**Homo sapiens PCMTD2 (Protein-L-isoaspartate O-methyltransferase domain-containing protein 2)**

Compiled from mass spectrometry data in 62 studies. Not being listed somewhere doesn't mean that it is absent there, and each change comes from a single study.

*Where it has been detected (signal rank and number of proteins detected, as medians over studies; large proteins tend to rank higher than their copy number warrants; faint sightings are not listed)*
hCMEC/D3 cells [#1700 of 3200 (1 study)]
Merkel cell carcinoma xenograft tumor (Homo sapiens with Mus musculus) [#3500 of 11000 (1 study)]
LNCaP cells [#3800 of 8800 (1 study)]
Flp-In 293 cells [#4100 of 7700 (1 study)]
HepG2 cells [#4300 of 8400 (2 studies, 3100 to 5600)]
PC-3 cells [#4600 of 9000 (1 study)]
germinal vesicle oocytes [#3800 of 6000 (1 study)]
induced neurons [#4600 of 8000 (2 studies, 2700 to 6400)]
HCT116 cells [#4300 of 6700 (1 study)]
mammary xenograft tumor (Homo sapiens with Mus musculus) [#4800 of 8100 (1 study)]
NCI-H660 cells [#5300 of 9500 (1 study)]
RKO cells [#4800 of 7300 (1 study)]
induced pluripotent stem cells [#5400 of 8800 (2 studies, 4200 to 6500)]
SH-SY5Y cells [#5500 of 9200 (2 studies, 5300 to 5700)]
trophectoderm-like cells [#5300 of 8600 (1 study)]
retinal pigment epithelium [#4900 of 7100 (1 study)]
Mast97 cells [#5400 of 8700 (1 study)]
foreskin fibroblasts [#5500 of 8800 (1 study)]
MAST109 cells [#5600 of 8700 (1 study)]
SW480 cells [#5300 of 7900 (1 study)]
SW620 cells [#5400 of 7900 (1 study)]
HT-29 cells [#5900 of 9400 (2 studies, 5600 to 6200)]
HEK293 cells [#5800 of 8900 (2 studies, 5600 to 5900)]
iPSC-derived cardiomyocytes [#6400 of 11000 (1 study)]
medulloblastoma [#5600 of 8200 (1 study)]
medulloblastoma tumor [#5600 of 8300 (1 study)]
embryoid bodies [#5900 of 9000 (1 study)]
embryonic stem cells [#5900 of 9000 (1 study)]
KCNR cells [#5900 of 8700 (1 study)]
iPSC-derived dopaminergic neurons [#6000 of 8800 (1 study)]
SK-MEL-28 cells [#6900 of 11000 (1 study)]

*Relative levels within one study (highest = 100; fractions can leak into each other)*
MCF7 cells 100, LCC2 cells 59, SK-BR-3 cells 36, HCC1569 cells 34, down to BT-549 cells 22
HCC1419 cells 100, MCF7 cells 25, T47D cells 17, BT-20 cells 12, down to HCC38 cells 8
HCC2157 cells 100, HCC1599 cells 96, SUM185PE cells 81, MDA-MB-453 cells 79, down to MDA-MB-468 cells 33
REH cells cell surface 100, KOPN-8 cells cell surface 69, TOM-1 cells cell surface 46, RS4;11 cells cell surface 42, down to SEM cells cell surface 27
MOLT-3 cells 100, MOLT-14 cells 98, DND-41 cells 97, MHH-CALL-3 cells 92, down to PEER cells 30

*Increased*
ancestral SARS-CoV-2 (3 days) vs not infected, in human Calu-3 lung adenocarcinoma cells: 1.3× (n=3)
covalent PIN1 inhibitor CL71 vs DMSO, in cultured human cells: 1.5× (n=2)
covalent PIN1 inhibitor CL74 vs DMSO, in cultured human cells: 1.4× (n=2)
MLN4924 (2 µM, 6 h) vs DMSO, in human HEK293T cells: 2.5× (n=3)
MLN4924 (2 µM, 24 h) vs DMSO, in human HEK293T cells: 3.5× (n=3)
MLN4924 vs DMSO in complete medium, in human HEK293T cells: 3.2× (n=4)
MLN4924 vs DMSO in cysteine-free medium, in human HEK293T cells: 4.3× (n=4)
differentiation day 1 (24 h) vs proliferating myoblasts (day -1), in immortalized human KM155C25 skeletal muscle satellite cells: 1.4× (n=3)
differentiation day 4 (96 h) vs proliferating myoblasts (day -1), in immortalized human KM155C25 skeletal muscle satellite cells: 1.4× (n=3)
large cell neuroendocrine carcinoma vs adenocarcinoma, in early-stage non-small cell lung cancer tumours: 1.4× (n=10)
long-term estrogen deprivation vs parental regular medium, in human MCF7 breast cancer cells: 2.7× (n=3)
RMC-7977 (24 h) vs DMSO, in human PANC-1 pancreatic cancer cells: 1.8× (n=3)
RMC-7977 (168 h) vs DMSO, in human PANC-1 pancreatic cancer cells: 2.3× (n=3)
10 µM TCBPS vs DMSO (8 days), in in vitro differentiated human SGBS adipocytes: 1.9× (n=4)
differentiated vs undifferentiated, wild type, in human SH-SY5Y neuroblastoma cells: 2.1× (n=3)

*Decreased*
riboflavin-deficient vs 1 µM riboflavin medium, 144 h, in human A375 melanoma cells: 1.9× (n=5)
CR-1-31-B (10 nM, 36 h) vs DMSO, in human A375 melanoma cells: quantified only in A375 DMSO (n=4)
BRAF-inhibitor-resistant A375R vs parental A375, both DMSO-treated, in BRAF-inhibitor-resistant human A375R melanoma cells selected with PLX4032 vs human A375 melanoma cells: 1.6× (n=4)
CD44 siRNA knockdown vs control, in human BT-20 breast cancer cells: 1.3× (n=3)
alpha variant SARS-CoV-2 (7 days) vs not infected, in human Calu-3 lung adenocarcinoma cells: 1.5× (n=3)
goblet cells vs stem cells, in goblet cells of human colon organoids grown in vitro vs stem cells of human colon organoids grown in vitro: 2× (n=3)
gefitinib-resistant HCC827/GR vs parental HCC827, in human HCC827 lung adenocarcinoma cells: 1.8× (n=3)
CB039 (24 h) vs DMSO, in human HCT-116 colon cancer cells: 1.7× (n=4)
doxycycline-induced SPG7 E409Q vs uninduced (DMSO), in human HEK cells with inducible His-tagged SPG7: 3× (n=5)
day 17 of differentiation vs day 0, in human induced pluripotent stem cells differentiated into keratinocytes in culture: 1.5× (n=5)
day 10 of neuronal differentiation vs undifferentiated iPSCs, in human KOLF2.1J iPSCs differentiated into neurons in culture: 1.9× (n=5)
day 14 of neuronal differentiation vs undifferentiated iPSCs, in human KOLF2.1J iPSCs differentiated into neurons in culture: 1.8× (n=5)
day 21 of neuronal differentiation vs undifferentiated iPSCs, in human KOLF2.1J iPSCs differentiated into neurons in culture: 1.6× (n=5)
day 28 of neuronal differentiation vs undifferentiated iPSCs, in human KOLF2.1J iPSCs differentiated into neurons in culture: 2.1× (n=5)
day 1 vs day 0 of doxycycline-induced NGN3 differentiation, in human NGN3-inducible iPSC-derived neurons (NGN3m line) differentiated in culture: quantified only in Day 0 (n=3)
compound T (48 h) vs DMSO, in human LNCaP cells: 2.1× (n=3)
doxycycline-induced expanded PABPN1 (Ala16) vs vehicle, in cytosolic fraction of human MB135 myoblasts with inducible PABPN1 Ala16: 4.4× (n=3)
tamoxifen-resistant (TAMR) vs parental, both serum-starved and unstimulated, in human MCF7 breast cancer cells: 1.7× (n=3)
IFN-γ (24 h) vs no IFN-γ, both with PTP4A1 siRNA, in human NCI-H1944 lung adenocarcinoma cells: 1.3× (n=3)
compound T (48 h) vs DMSO, in human NCI-H660 cells: 2.1× (n=3)
JWJ-01-306 (5 days) vs DMSO, in human pancreatic ductal adenocarcinoma cells: 1.5× (n=3)
sotorasib plus JWJ-01-306 vs sotorasib alone (5 days), in human pancreatic ductal adenocarcinoma cells: 2× (n=3)
compound T (48 h) vs DMSO, in human PC3 cells: 1.6× (n=3)
JNJ-64619178 plus indisulam (96 h) vs DMSO, in human PSN1 pancreatic cancer cells: 2.2× (n=8)
12 h after enzymatic dissociation vs undissociated monolayer, in human induced pluripotent stem cell-derived retinal pigment epithelium monolayers: 2.4× (n=3)
acidic pH 6.4 vs pH 7.4, both in hypoxia, in human SW1222 colorectal cancer cells: 3.4× (n=3)

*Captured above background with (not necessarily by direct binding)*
AGT-Mi-expressing cells vs untransfected cells, anti-AGT pull-down, in anti-AGT immunoprecipitates from human HEK293 cells: 3.2× (n=3)
GFP-NRBP1 pull-down vs wild-type cells (no GFP), untreated, in anti-GFP pull-downs from human HEK293 cells: 2.9× (n=5, technical repeats)
GFP-NRBP1 pull-down vs wild-type cells (no GFP), both treated with 0.5 M sorbitol for 30 min, in anti-GFP pull-downs from human HEK293 cells: 2.5× (n=5, technical repeats)
ASH2L IP vs IgG control IP, in endogenous immunoprecipitations from human HEK293T cells: quantified only in ASH2L IP (n=3)
Af1521 beads vs empty beads, with wild-type PARP14 expressed, in Af1521 macrodomain pull-downs from human HEK293T cells expressing YFP-PARP14 vs empty control-bead pull-downs from human HEK293T cells expressing YFP-PARP14: quantified only in WT Af1521 (n=5, technical repeats)

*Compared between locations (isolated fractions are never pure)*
nucleus vs cytosol, resting cells, in Homo sapiens CD4+ T cells: 3× lower (n=3)
membrane/organelle fraction vs cytosol, resting cells, in Homo sapiens CD4+ T cells: 2.1× lower (n=3)

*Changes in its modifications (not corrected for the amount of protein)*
S306 phosphorylation (Q9NV79): MRTX1257 (24 h) vs DMSO, in human NCI-H358 lung cancer cells: 1.7× higher (n=4)
S306 phosphorylation (Q9NV79): MRTX1257 (24 h) vs DMSO, in human MIA PaCa-2 pancreatic cancer cells: 1.4× higher (n=4)
S310 phosphorylation (Q9NV79): 10 µM ALGERNON (72 h) vs untreated, in human U251 glioblastoma cells: 1.7× lower (n=4)